DBF4-type zinc finger-containing protein 2 (ZDBF2) in Homo sapiens

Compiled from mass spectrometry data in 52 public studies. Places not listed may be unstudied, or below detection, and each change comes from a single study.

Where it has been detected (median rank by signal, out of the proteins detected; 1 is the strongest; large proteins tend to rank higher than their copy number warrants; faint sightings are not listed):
  adrenal gland	rank 830 of 6300 (1 study)
  skull bone marrow	rank 800 of 4300 (1 study)
  pelvis bone marrow	rank 1100 of 5500 (1 study)
  vertebra bone marrow	rank 1200 of 5400 (1 study)
  skull	rank 1300 of 5100 (1 study)
  lymph node	rank 860 of 2000 (1 study)
  vertebra	rank 1600 of 5700 (1 study)
  thyroid	rank 960 of 1900 (1 study)
  pelvis	rank 1700 of 5400 (1 study)
  heart left ventricle	rank 1600 of 2500 (1 study)
  D283 Med cells	rank 3300 of 9600 (1 study)
  AMO-1 cells	rank 3100 of 5300 (1 study)
  COR-L24 cells	rank 4100 of 8500 (1 study)
  colon organoids	rank 3900 of 7500 (1 study)
  HCT116 cells	rank 4400 of 9000 (1 study)
  MM.1S cells	rank 4200 of 8300 (1 study)
  Huh7 cells	rank 4100 of 7600 (1 study)
  Huh7 cells (Homo sapiens with Severe acute respiratory syndrome coronavirus 2)	rank 4200 of 7600 (1 study)
  colon mucosa	rank 3400 of 4900 (1 study)
  HUVEC	rank 3900 of 6500 (1 study)
  SH-SY5Y cells	rank 4600 of 8700 (5 studies, 3900 to 6400)
  A375 cells	rank 4800 of 9000 (1 study)
  HEK293 cells	rank 4800 of 8700 (3 studies, 4300 to 6500)
  glioblastoma cells	rank 4700 of 7200 (1 study)
  293T cells	rank 4900 of 7600 (1 study)
  LS1034 cells	rank 5000 of 7900 (1 study)
  293T cells (Homo sapiens with Severe acute respiratory syndrome coronavirus 2)	rank 5000 of 7600 (1 study)
  iPSC-derived neuronal cells	rank 5100 of 7600 (1 study)
  iPSC-derived neural cells	rank 5500 of 8300 (1 study)
  Merkel cell carcinoma xenograft tumor (Homo sapiens with Mus musculus)	rank 6600 of 11000 (1 study)
  iPSC-derived cardiomyocytes	rank 7200 of 11000 (1 study)

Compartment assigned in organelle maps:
  nucleus	NCI-H1975 cells, NCI-H2009 cells, Flp-In 293 cells, HEK293 cells

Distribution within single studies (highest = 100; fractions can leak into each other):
  SUM149PT cells 100, HCC1143 cells 93, MDA-MB-157 cells 85, BT-20 cells 65, down to CAL-51 cells 32
  MOLT-14 cells 100, KOPN-8 cells 80, RPMI-8402 cells 61, PF-382 cells 61, down to HAL-01 cells 14
  COR-L24 cells 100, KYSE-270 cells 5, SU.86.86 cells 5

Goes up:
  human HEK cells with inducible His-tagged SPG7; doxycycline-induced SPG7 E409Q vs uninduced (DMSO): 1.5x (n=5)
  human HEK293T cells; chronic heat stress 39 °C for 1 day vs 37 °C, wild type: 1.7x (n=3)
  human HEK293T cells; chronic heat stress 39 °C for 1 day vs 37 °C, Hsp90α knockout: 1.5x (n=3)
  human HEK293T cells; MG132 vs DMSO in complete medium: 1.6x (n=4)
  human HFFF-TERT fibroblasts; MG132 (from 2 h after infection) vs no MG132, in vaccinia virus infection at 12 h: 1.8x (n=3)
  human HT-1080 fibrosarcoma cells; elesclomol with CuCl2 vs vehicle (DMSO): 1.4x (n=3)
  H9 human embryonic stem cells differentiating into induced neurons by NGN2 induction; day 1 vs day 0 of neuronal differentiation: 1.4x (n=2)
  H9 human embryonic stem cells differentiating into induced neurons by NGN2 induction; day 2 vs day 0 of neuronal differentiation: 1.4x (n=2)
  H9 human embryonic stem cells differentiating into induced neurons by NGN2 induction; day 4 vs day 0 of neuronal differentiation: 1.8x (n=2)
  H9 human embryonic stem cells differentiating into induced neurons by NGN2 induction; day 6 vs day 0 of neuronal differentiation: 1.8x (n=2); this study has 3 more such comparisons
  human KOLF2.1J iPSCs differentiated into neurons in culture; day 3 of neuronal differentiation vs undifferentiated iPSCs: 1.9x (n=5)
  human KOLF2.1J iPSCs differentiated into neurons in culture; day 7 of neuronal differentiation vs undifferentiated iPSCs: 2.1x (n=5)
  human NCI-H1944 lung adenocarcinoma cells; IFN-γ (48 h) vs no IFN-γ, both with negative control siRNA: 1.4x (n=3)
  human PaTu-8988T pancreatic cancer cells; 5 uM brequinar (24 h) vs DMSO: 1.6x (n=3)

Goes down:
  human SH-SY5Y neuroblastoma cells; differentiation for 10 days vs undifferentiated, wild type: 1.8x (n=3)
  human U251 glioblastoma cells under continuous temozolomide treatment; temozolomide for 21 days vs untreated: 1.5x (n=5)

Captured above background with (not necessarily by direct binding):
  co-immunoprecipitates from transfected human cells; IL-23alpha co-IP vs empty vector, both UV-irradiated: 3.4x (n=3)
  streptavidin pull-downs of BioID-labelled proteins from human Flp-In T-REx 293 cells; PIH1D1 BioID vs EGFP BioID, starvation: 2.8x (n=3)
  streptavidin pull-downs of BioID-labelled proteins from human Flp-In T-REx 293 cells; UXT BioID vs EGFP BioID, starvation: 3.5x (n=3)
  streptavidin BioID pull-downs from human HEK293 T-REx Flp-In cells; BirA*-CAPAM pull-down vs NLS-BirA*: 2x (n=3)
  anti-FLAG pull-downs from human HEK293 cells stably expressing FLAG-HA-tagged proteins; KAT6A WH1 KQ-AA mutant pull-down vs GFP alone: quantified only in KAT6A WH1 mutant (n=3)
  streptavidin pull-downs from human HEK293T cells transiently expressing BirA* fusion proteins; BirA*-LSD1 pull-down vs BirA*-NLS: 3.8x (n=3)
  streptavidin pull-downs from human HEK293T cells transiently expressing BirA* fusion proteins; HDAC1-BirA* pull-down vs BirA*-NLS: 3.8x (n=3)
  streptavidin pull-downs from human HEK293T cells transiently expressing BirA* fusion proteins; BirA*-CoREST1 pull-down vs BirA*-NLS: 4.7x (n=3)
  streptavidin pull-downs from human HEK293T cells transiently expressing BirA* fusion proteins; BirA*-PHF21A pull-down vs BirA*-NLS: 8.2x (n=3)
  anti-GFP pull-downs from human HEK293T cells transiently expressing GFP-fusion proteins; GFP-TRIB3 pull-down vs GFP alone: quantified only in TRIB3 WT (n=3)
  anti-GFP pull-downs from human HEK293T cells transiently expressing GFP-fusion proteins; GFP-TRIB3 N-terminal deletion pull-down vs GFP alone: quantified only in TRIB3 dN (n=3)
  anti-GFP pull-downs from human HEK293T cells transiently expressing GFP-fusion proteins; GFP-TRIB3 C-terminal deletion pull-down vs GFP alone: quantified only in TRIB3 dC (n=3)
  human NCI-H69 small cell lung cancer cells; EZH2 ProtA-TurboID vs IgG control, after DMSO: 2.6x (n=3)
  anti-FLAG pull-downs from human SW620 colon cancer cells; Flag-Tet2CD pull-down vs empty vector pull-down: quantified only in SW620 Tet2CD (n=3, technical repeats)
  BioID proximity-labelled proteins from human T-REx HEK293 cells; NS5 BioID vs negative control: 23x (n=4)
  streptavidin pull-downs from human U2OS cells expressing myc-BirA* constructs; myc-BirA*-TLE1 proximity labelling vs myc-BirA* alone: quantified only in TLE1 bait (n=2)

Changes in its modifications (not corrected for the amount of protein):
  K892 acetylation (Q9HCK1): human HAP1 cells; HDAC3 knockout with catalytically inactive HDAC3 vs wild type: 1.8x higher (n=3)